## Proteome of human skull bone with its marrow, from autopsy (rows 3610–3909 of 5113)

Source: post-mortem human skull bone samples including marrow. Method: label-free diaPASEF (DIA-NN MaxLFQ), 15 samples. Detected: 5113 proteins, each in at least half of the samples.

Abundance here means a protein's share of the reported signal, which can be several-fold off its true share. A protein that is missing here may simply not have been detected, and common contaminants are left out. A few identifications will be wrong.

gene,protein id,description,abundance (ppm),detected in
NCKAP1,Q9Y2A7,Nck-associated protein 1,24,14/15
VIRMA,Q69YN4,Protein virilizer homolog,24,13/15
BECN1,Q14457,Beclin-1,24,12/15
PTPRE,P23469,Receptor-type tyrosine-protein phosphatase epsilon,24,12/15
EIF2B3,Q9NR50,Translation initiation factor eIF2B subunit gamma,24,13/15
NFASC,O94856,Neurofascin,24,13/15
LY75,O60449,Lymphocyte antigen 75,24,14/15
IGSF8,Q969P0,Immunoglobulin superfamily member 8,24,12/15
NOP16,Q9Y3C1,Nucleolar protein 16,24,11/15
GOLGA2,Q08379,Golgin subfamily A member 2,24,14/15
MYH16,Q9H6N6,Putative uncharacterized protein MYH16,24,12/15
RPE,Q96AT9,Ribulose-phosphate 3-epimerase,24,12/15
NDUFB7,P17568,NADH dehydrogenase [ubiquinone] 1 beta subcomplex subunit 7,24,14/15
TPD52,P55327,Tumor protein D52,24,15/15
XRN1,Q8IZH2,5'-3' exoribonuclease 1,24,11/15
TRNT1,Q96Q11,"CCA tRNA nucleotidyltransferase 1, mitochondrial",24,15/15
PRKD2,Q9BZL6,Serine/threonine-protein kinase D2,24,12/15
NAGLU,P54802,Alpha-N-acetylglucosaminidase,24,15/15
NRAS,P01111,GTPase NRas,24,14/15
IRF5,Q13568,Interferon regulatory factor 5,24,12/15
USP39,Q53GS9,Ubiquitin carboxyl-terminal hydrolase 39,24,13/15
SPG11,Q96JI7,Spatacsin,24,15/15
MSLN,Q13421,Mesothelin,24,15/15
LSP1,P33241,Lymphocyte-specific protein 1,24,11/15
NFYB,P25208,Nuclear transcription factor Y subunit beta,24,9/15
PTGIS,Q16647,Prostacyclin synthase,24,14/15
ZFC3H1,O60293,Zinc finger C3H1 domain-containing protein,24,10/15
ELMO2,Q96JJ3,Engulfment and cell motility protein 2,24,11/15
EXOSC4,Q9NPD3,Exosome complex component RRP41,24,12/15
VIPAS39,Q9H9C1,Spermatogenesis-defective protein 39 homolog,24,15/15
CTBP2,P56545,C-terminal-binding protein 2,24,12/15
WDR7,Q9Y4E6,WD repeat-containing protein 7,24,12/15
PARP14,Q460N5,Protein mono-ADP-ribosyltransferase PARP14,24,12/15
TBRG4,Q969Z0,FAST kinase domain-containing protein 4,24,11/15
PYCR2,Q96C36,Pyrroline-5-carboxylate reductase 2,24,13/15
TOMM20,Q15388,Mitochondrial import receptor subunit TOM20 homolog,24,11/15
GID8,Q9NWU2,Glucose-induced degradation protein 8 homolog,24,13/15
THOC6,Q86W42,THO complex subunit 6,24,12/15
ADCY6,O43306,Adenylate cyclase type 6,24,12/15
CETN2,P41208,Centrin-2,24,13/15
PRRC1,Q96M27,Protein PRRC1,24,15/15
PPP2R5A,Q15172,Serine/threonine-protein phosphatase 2A 56 kDa regulatory subunit alpha isoform,24,15/15
MTHFD1L,Q6UB35,"Monofunctional C1-tetrahydrofolate synthase, mitochondrial",24,13/15
VPS53,Q5VIR6,Vacuolar protein sorting-associated protein 53 homolog,24,12/15
HSPA14,Q0VDF9,Heat shock 70 kDa protein 14,24,13/15
YTHDF1/YTHDF2,Q9BYJ9,YTH domain-containing family protein 1,24,11/15
CSTF3,Q12996,Cleavage stimulation factor subunit 3,24,13/15
PTCD3,Q96EY7,Small ribosomal subunit protein mS39,24,14/15
MSRB3,Q8IXL7,Methionine-R-sulfoxide reductase B3,24,11/15
AHCTF1,Q8WYP5,Protein ELYS,24,12/15
WFS1,O76024,Wolframin,24,13/15
CRNKL1,Q9BZJ0,Crooked neck-like protein 1,24,13/15
PRPF39,Q86UA1,Pre-mRNA-processing factor 39,24,12/15
MMUT,P22033,"Methylmalonyl-CoA mutase, mitochondrial",24,15/15
PFKFB1,P16118,"6-phosphofructo-2-kinase/fructose-2,6-bisphosphatase 1",24,13/15
FHL3,Q13643,Four and a half LIM domains protein 3,24,12/15
ATXN10,Q9UBB4,Ataxin-10,24,15/15
STX4,Q12846,Syntaxin-4,24,15/15
KRAS,P01116,GTPase KRas,24,15/15
ALKBH5,Q6P6C2,RNA demethylase ALKBH5,24,14/15
FAM107B,Q9H098,Protein FAM107B,24,10/15
RWDD1,Q9H446,RWD domain-containing protein 1,24,14/15
TYMS,P04818,Thymidylate synthase,24,10/15
HECTD3,Q5T447,E3 ubiquitin-protein ligase HECTD3,24,15/15
SAT2,Q96F10,Thialysine N-epsilon-acetyltransferase,24,13/15
ITGA2,P17301,Integrin alpha-2,24,14/15
PFN2,P35080,Profilin-2,24,14/15
FBLN5,Q9UBX5,Fibulin-5,24,13/15
MEAF6,Q9HAF1,Chromatin modification-related protein MEAF6,24,9/15
SCAF4,O95104,SR-related and CTD-associated factor 4,24,15/15
ERBIN,Q96RT1,Erbin,24,13/15
ABHD16A,O95870,Phosphatidylserine lipase ABHD16A,24,14/15
FHOD1,Q9Y613,FH1/FH2 domain-containing protein 1,24,14/15
RAB3GAP1,Q15042,Rab3 GTPase-activating protein catalytic subunit,24,13/15
PDZD8,Q8NEN9,PDZ domain-containing protein 8,24,14/15
ACAD8,Q9UKU7,"Isobutyryl-CoA dehydrogenase, mitochondrial",24,12/15
SLC1A5,Q15758,Neutral amino acid transporter B(0),24,12/15
KYAT3,Q6YP21,Kynurenine--oxoglutarate transaminase 3,24,15/15
MRPL1,Q9BYD6,Large ribosomal subunit protein uL1m,23,14/15
TRMT1L,Q7Z2T5,tRNA (guanine(27)-N(2))-dimethyltransferase,23,11/15
SEL1L,Q9UBV2,Protein sel-1 homolog 1,23,12/15
WIPF1,O43516,WAS/WASL-interacting protein family member 1,23,9/15
VIT,Q6UXI7,Vitrin,23,11/15
MRPL9,Q9BYD2,Large ribosomal subunit protein bL9m,23,12/15
WAS,P42768,Actin nucleation-promoting factor WAS,23,9/15
ABCF3,Q9NUQ8,ATP-binding cassette sub-family F member 3,23,14/15
MAPKAPK3,Q16644,MAP kinase-activated protein kinase 3,23,9/15
SEPHS2,Q99611,"Selenide, water dikinase 2",23,14/15
CCDC134,Q9H6E4,Coiled-coil domain-containing protein 134,23,13/15
RBP1,P09455,Retinol-binding protein 1,23,11/15
BNIP1,Q12981,Vesicle transport protein SEC20,23,14/15
APOO,Q9BUR5,MICOS complex subunit MIC26,23,15/15
MTA1,Q13330,Metastasis-associated protein MTA1,23,12/15
SARS2,Q9NP81,"Serine--tRNA ligase, mitochondrial",23,11/15
PLCB3,Q01970,"1-phosphatidylinositol 4,5-bisphosphate phosphodiesterase beta-3",23,14/15
RNF14,Q9UBS8,E3 ubiquitin-protein ligase RNF14,23,10/15
CDK5,Q00535,Cyclin-dependent kinase 5,23,13/15
PHKG2,P15735,"Phosphorylase b kinase gamma catalytic chain, liver/testis isoform",23,9/15
GTF2B,Q00403,Transcription initiation factor IIB,23,12/15
RAB11FIP1,Q6WKZ4,Rab11 family-interacting protein 1,23,11/15
SPI1,P17947,Transcription factor PU.1,23,12/15
METTL9,Q9H1A3,Protein-L-histidine N-pros-methyltransferase,23,14/15
PEX5,P50542,Peroxisomal targeting signal 1 receptor,23,13/15
SPTLC2,O15270,Serine palmitoyltransferase 2,23,13/15
DDRGK1,Q96HY6,DDRGK domain-containing protein 1,23,15/15
SLC8A1,P32418,Sodium/calcium exchanger 1,23,9/15
ADIPOQ,Q15848,Adiponectin,23,15/15
STX10,O60499,Syntaxin-10,23,12/15
CYTH1,Q15438,Cytohesin-1,23,11/15
NT5C3A,Q9H0P0,Cytosolic 5'-nucleotidase 3A,23,15/15
ATP6V0A2,Q9Y487,V-type proton ATPase 116 kDa subunit a 2,23,11/15
KIF2C,Q99661,Kinesin-like protein KIF2C,23,10/15
TMEM167A,Q8TBQ9,Protein kish-A,23,14/15
ERGIC3,Q9Y282,Endoplasmic reticulum-Golgi intermediate compartment protein 3,23,15/15
CAPN7,Q9Y6W3,Calpain-7,23,12/15
BAG1,Q99933,BAG family molecular chaperone regulator 1,23,14/15
C2CD5,Q86YS7,C2 domain-containing protein 5,23,14/15
TOR2A,Q5JU69,Torsin-2A,23,14/15
CC2D1B,Q5T0F9,Coiled-coil and C2 domain-containing protein 1B,23,10/15
KIF11,P52732,Kinesin-like protein KIF11,23,9/15
PGAM2,P15259,Phosphoglycerate mutase 2,23,10/15
ALAS2,P22557,"5-aminolevulinate synthase, erythroid-specific, mitochondrial",23,12/15
B4GALT5,O43286,"Beta-1,4-galactosyltransferase 5",23,15/15
BOP1,Q14137,Ribosome biogenesis protein BOP1,23,13/15
UAP1L1,Q3KQV9,UDP-N-acetylhexosamine pyrophosphorylase-like protein 1,23,14/15
GPKOW,Q92917,G-patch domain and KOW motifs-containing protein,23,13/15
TBCC,Q15814,Tubulin-specific chaperone C,23,11/15
CUX1,P39880,Homeobox protein cut-like 1,23,9/15
NES,P48681,Nestin,23,15/15
RABIF,P47224,Guanine nucleotide exchange factor MSS4,23,9/15
RBM5,P52756,RNA-binding protein 5,23,11/15
PHYKPL,Q8IUZ5,5-phosphohydroxy-L-lysine phospho-lyase,23,15/15
PTPN12,Q05209,Tyrosine-protein phosphatase non-receptor type 12,23,9/15
ITPR2,Q14571,"Inositol 1,4,5-trisphosphate-gated calcium channel ITPR2",23,13/15
CD248,Q9HCU0,Endosialin,23,11/15
LARP7,Q4G0J3,La-related protein 7,23,12/15
RIPK1,Q13546,Receptor-interacting serine/threonine-protein kinase 1,23,12/15
TNS3,Q68CZ2,Tensin-3,23,14/15
VNN2,O95498,Pantetheine hydrolase VNN2,23,11/15
CENPT,Q96BT3,Centromere protein T,23,12/15
HAAO,P46952,"3-hydroxyanthranilate 3,4-dioxygenase",23,15/15
ABHD11,Q8NFV4,sn-1-specific diacylglycerol lipase ABHD11,23,12/15
DCTD,P32321,Deoxycytidylate deaminase,23,14/15
MRPS34,P82930,Small ribosomal subunit protein mS34,23,12/15
CELF1,Q92879,CUGBP Elav-like family member 1,23,12/15
STX11,O75558,Syntaxin-11,22,12/15
TNIP2,Q8NFZ5,TNFAIP3-interacting protein 2,22,12/15
MMP3,P08254,Stromelysin-1,22,10/15
ACSL4,O60488,Long-chain-fatty-acid--CoA ligase 4,22,13/15
ARID1A,O14497,AT-rich interactive domain-containing protein 1A,22,10/15
UBE2A,P49459,Ubiquitin-conjugating enzyme E2 A,22,11/15
SYNGR1,O43759,Synaptogyrin-1,22,12/15
RANBP6,O60518,Ran-binding protein 6,22,14/15
STK24,Q9Y6E0,Serine/threonine-protein kinase 24,22,13/15
BRCC3,P46736,Lys-63-specific deubiquitinase BRCC36,22,14/15
VWA8,A3KMH1,von Willebrand factor A domain-containing protein 8,22,12/15
BAG5,Q9UL15,BAG family molecular chaperone regulator 5,22,15/15
GEMIN5,Q8TEQ6,Gem-associated protein 5,22,10/15
SDF4,Q9BRK5,45 kDa calcium-binding protein,22,14/15
MMAB,Q96EY8,Corrinoid adenosyltransferase MMAB,22,12/15
GIMAP5,Q96F15,GTPase IMAP family member 5,22,14/15
E2F4,Q16254,Transcription factor E2F4,22,12/15
QPCTL,Q9NXS2,Glutaminyl-peptide cyclotransferase-like protein,22,13/15
MAFG,O15525,Transcription factor MafG,22,8/15
CPM,P14384,Carboxypeptidase M,22,13/15
NDRG3,Q9UGV2,Protein NDRG3,22,13/15
KEAP1,Q14145,Kelch-like ECH-associated protein 1,22,11/15
MRPL40,Q9NQ50,Large ribosomal subunit protein mL40,22,13/15
HDDC3,Q8N4P3,"Guanosine-3',5'-bis(diphosphate) 3'-pyrophosphohydrolase MESH1",22,14/15
DHX29,Q7Z478,ATP-dependent RNA helicase DHX29,22,13/15
PARP9,Q8IXQ6,Protein mono-ADP-ribosyltransferase PARP9,22,11/15
NAE1,Q13564,NEDD8-activating enzyme E1 regulatory subunit,22,15/15
PEX11B,O96011,Peroxisomal membrane protein 11B,22,14/15
PLD4,Q96BZ4,5'-3' exonuclease PLD4,22,10/15
BRD4,O60885,Bromodomain-containing protein 4,22,12/15
TUBGCP4,Q9UGJ1,Gamma-tubulin complex component 4,22,12/15
TBL1XR1,Q9BZK7,F-box-like/WD repeat-containing protein TBL1XR1,22,12/15
POFUT1,Q9H488,GDP-fucose protein O-fucosyltransferase 1,22,13/15
EXOSC10,Q01780,Exosome complex component 10,22,13/15
PACS1,Q6VY07,Phosphofurin acidic cluster sorting protein 1,22,15/15
DDX54,Q8TDD1,ATP-dependent RNA helicase DDX54,22,11/15
CSTF1,Q05048,Cleavage stimulation factor subunit 1,22,10/15
CHORDC1,Q9UHD1,Cysteine and histidine-rich domain-containing protein 1,22,14/15
NDC80,O14777,Kinetochore protein NDC80 homolog,22,10/15
RER1,O15258,Protein RER1,22,9/15
KIF13B,Q9NQT8,Kinesin-like protein KIF13B,22,15/15
IRF9,Q00978,Interferon regulatory factor 9,22,10/15
RRP9,O43818,U3 small nucleolar RNA-interacting protein 2,22,11/15
PFKFB2,O60825,"6-phosphofructo-2-kinase/fructose-2,6-bisphosphatase 2",22,12/15
RAB9A,P51151,Ras-related protein Rab-9A,22,11/15
HERC4,Q5GLZ8,Probable E3 ubiquitin-protein ligase HERC4,22,14/15
WDR76,Q9H967,WD repeat-containing protein 76,22,8/15
CSNK2A2,P19784,Casein kinase II subunit alpha',22,12/15
SKIC3,Q6PGP7,Superkiller complex protein 3,22,14/15
DTNBP1,Q96EV8,Dysbindin,22,12/15
NUDT2,P50583,Bis(5'-nucleosyl)-tetraphosphatase [asymmetrical],22,11/15
GSK3B,P49841,Glycogen synthase kinase-3 beta,22,12/15
IKBKB,O14920,Inhibitor of nuclear factor kappa-B kinase subunit beta,22,12/15
ENG,P17813,Endoglin,22,14/15
PDE6D,O43924,"Retinal rod rhodopsin-sensitive cGMP 3',5'-cyclic phosphodiesterase subunit delta",22,13/15
PWP2,Q15269,Periodic tryptophan protein 2 homolog,22,12/15
ARMC1,Q9NVT9,Armadillo repeat-containing protein 1,22,10/15
ACOT8,O14734,Acyl-coenzyme A thioesterase 8,22,10/15
NXF1,Q9UBU9,Nuclear RNA export factor 1,22,14/15
TBL2,Q9Y4P3,Transducin beta-like protein 2,22,12/15
RNF126,Q9BV68,E3 ubiquitin-protein ligase RNF126,22,10/15
MEMO1,Q9Y316,Protein MEMO1,22,14/15
LRMDA,Q9H2I8,Leucine-rich melanocyte differentiation-associated protein,22,9/15
RNF31,Q96EP0,E3 ubiquitin-protein ligase RNF31,22,12/15
AAAS,Q9NRG9,Aladin,22,14/15
PRPF38A,Q8NAV1,Pre-mRNA-splicing factor 38A,22,13/15
LRCH3,Q96II8,DISP complex protein LRCH3,22,14/15
SUGP2,Q8IX01,SURP and G-patch domain-containing protein 2,22,12/15
ALG6,Q9Y672,"Dolichyl pyrophosphate Man9GlcNAc2 alpha-1,3-glucosyltransferase",22,12/15
UBE2L6,O14933,Ubiquitin/ISG15-conjugating enzyme E2 L6,22,14/15
RACGAP1,Q9H0H5,Rac GTPase-activating protein 1,22,10/15
RIDA,P52758,2-iminobutanoate/2-iminopropanoate deaminase,22,14/15
MRPS18B,Q9Y676,Small ribosomal subunit protein mS40,22,11/15
GORASP2,Q9H8Y8,Golgi reassembly-stacking protein 2,22,13/15
METAP2,P50579,Methionine aminopeptidase 2,22,14/15
KIFC1,Q9BW19,Kinesin-like protein KIFC1,22,11/15
METTL16,Q86W50,RNA N(6)-adenosine-methyltransferase METTL16,22,12/15
NUP43,Q8NFH3,Nucleoporin Nup43,22,12/15
NUP37,Q8NFH4,Nucleoporin Nup37,22,12/15
MRPS33,Q9Y291,Small ribosomal subunit protein mS33,21,11/15
ATL2,Q8NHH9,Atlastin-2,21,15/15
NPTX2,P47972,Neuronal pentraxin-2,21,12/15
PLEKHA2,Q9HB19,Pleckstrin homology domain-containing family A member 2,21,10/15
SPECC1,Q5M775,Cytospin-B,21,10/15
STK25/STK26/STK24,O00506,Serine/threonine-protein kinase 25,21,15/15
TCEAL3,Q969E4,Transcription elongation factor A protein-like 3,21,12/15
SORBS1,Q9BX66,Sorbin and SH3 domain-containing protein 1,21,13/15
FCGR3B/FCGR3A,O75015,Low affinity immunoglobulin gamma Fc region receptor III-B,21,11/15
ZNF512,Q96ME7,Zinc finger protein 512,21,11/15
TRRAP,Q9Y4A5,Transformation/transcription domain-associated protein,21,12/15
LPP,Q93052,Lipoma-preferred partner,21,14/15
STX3,Q13277,Syntaxin-3,21,11/15
ANKRD22,Q5VYY1,Ankyrin repeat domain-containing protein 22,21,12/15
POLR2G,P62487,DNA-directed RNA polymerase II subunit RPB7,21,15/15
TMTC3,Q6ZXV5,Protein O-mannosyl-transferase TMTC3,21,14/15
THOC5,Q13769,THO complex subunit 5,21,10/15
SELENOO,Q9BVL4,"Protein adenylyltransferase SelO, mitochondrial",21,14/15
ALCAM,Q13740,CD166 antigen,21,15/15
GLTP,Q9NZD2,Glycolipid transfer protein,21,12/15
ARFGAP3,Q9NP61,ADP-ribosylation factor GTPase-activating protein 3,21,13/15
GNL3,Q9BVP2,Guanine nucleotide-binding protein-like 3,21,12/15
FMR1,Q06787,Fragile X messenger ribonucleoprotein 1,21,14/15
CEP97,Q8IW35,Centrosomal protein of 97 kDa,21,11/15
RBM15,Q96T37,RNA-binding protein 15,21,9/15
DNASE2,O00115,Deoxyribonuclease-2-alpha,21,11/15
ARMT1,Q9H993,Damage-control phosphatase ARMT1,21,13/15
SNAP25,P60880,Synaptosomal-associated protein 25,21,11/15
BPHL,Q86WA6,Serine hydrolase BPHL,21,13/15
PGM5,Q15124,Phosphoglucomutase-like protein 5,21,12/15
GET4,Q7L5D6,Golgi to ER traffic protein 4 homolog,21,13/15
UHRF1,Q96T88,E3 ubiquitin-protein ligase UHRF1,21,11/15
ARID5B,Q14865,AT-rich interactive domain-containing protein 5B,21,12/15
AGFG1,P52594,Arf-GAP domain and FG repeat-containing protein 1,21,10/15
ARFGEF2,Q9Y6D5,Brefeldin A-inhibited guanine nucleotide-exchange protein 2,21,13/15
TNPO2,O14787,Transportin-2,21,14/15
GIMAP8,Q8ND71,GTPase IMAP family member 8,21,15/15
PRNP,P04156,Major prion protein,21,14/15
RXRA/RXRB,P19793,Retinoic acid receptor RXR-alpha,21,11/15
MCMBP,Q9BTE3,Mini-chromosome maintenance complex-binding protein,21,12/15
IPO11,Q9UI26,Importin-11,21,15/15
WTAP,Q15007,Pre-mRNA-splicing regulator WTAP,21,12/15
MRPL28,Q13084,Large ribosomal subunit protein bL28m,21,11/15
TIMP3,P35625,Metalloproteinase inhibitor 3,21,13/15
DCAF8,Q5TAQ9,DDB1- and CUL4-associated factor 8,21,12/15
TGFBRAP1,Q8WUH2,Transforming growth factor-beta receptor-associated protein 1,21,12/15
C11orf68,Q9H3H3,UPF0696 protein C11orf68,21,10/15
PGGT1B,P53609,Geranylgeranyl transferase type-1 subunit beta,21,10/15
TTC38,Q5R3I4,Tetratricopeptide repeat protein 38,21,15/15
CCDC50,Q8IVM0,Coiled-coil domain-containing protein 50,21,12/15
CALCOCO2,Q13137,Calcium-binding and coiled-coil domain-containing protein 2,21,12/15
ZC3H11A,O75152,Zinc finger CCCH domain-containing protein 11A,21,13/15
LRRK1,Q38SD2,Leucine-rich repeat serine/threonine-protein kinase 1,21,12/15
CD84,Q9UIB8,SLAM family member 5,21,13/15
TGFB1I1,O43294,Transforming growth factor beta-1-induced transcript 1 protein,21,15/15
L3HYPDH,Q96EM0,Trans-3-hydroxy-L-proline dehydratase,21,14/15
PTP4A2/PTP4A1,Q12974,Protein tyrosine phosphatase type IVA 2,21,14/15
UBXN6,Q9BZV1,UBX domain-containing protein 6,21,15/15
MYL6B,P14649,Myosin light chain 6B,21,13/15
NDUFB5,O43674,"NADH dehydrogenase [ubiquinone] 1 beta subcomplex subunit 5, mitochondrial",21,14/15
RNASEL,Q05823,2-5A-dependent ribonuclease,21,13/15
CRABP1,P29762,Cellular retinoic acid-binding protein 1,21,12/15
GCC2,Q8IWJ2,GRIP and coiled-coil domain-containing protein 2,21,11/15
PODXL,O00592,Podocalyxin,21,15/15
RAB33A/RAB33B,Q14088,Ras-related protein Rab-33A,21,12/15
METTL26,Q96S19,Methyltransferase-like 26,21,13/15
CERS4,Q9HA82,Ceramide synthase 4,21,11/15
LYVE1,Q9Y5Y7,Lymphatic vessel endothelial hyaluronic acid receptor 1,21,15/15
UQCC2,Q9BRT2,Ubiquinol-cytochrome c reductase complex assembly factor 2,21,12/15
IGHD,P01880,Immunoglobulin heavy constant delta,21,10/15
MTOR,P42345,Serine/threonine-protein kinase mTOR,21,13/15
CTCF,P49711,Transcriptional repressor CTCF,21,13/15
STAMBP,O95630,STAM-binding protein,21,12/15
MIA3,Q5JRA6,Transport and Golgi organization protein 1 homolog,21,13/15
RB1,P06400,Retinoblastoma-associated protein,21,10/15
MOSPD2,Q8NHP6,Motile sperm domain-containing protein 2,21,10/15